== WDFY family member 4 (Wdfy4) in Rattus norvegicus ==

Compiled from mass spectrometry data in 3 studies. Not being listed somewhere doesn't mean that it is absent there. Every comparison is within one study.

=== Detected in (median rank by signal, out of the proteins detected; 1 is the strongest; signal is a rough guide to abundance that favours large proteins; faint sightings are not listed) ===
thymus | #1500 of 3800 (1 study)
NR8383 cells | #2500 of 6000 (1 study)

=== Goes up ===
NHE6 knockout vs wild type, in hippocampus of young (1.5-month-old) male rats: 1.3-fold (n=7)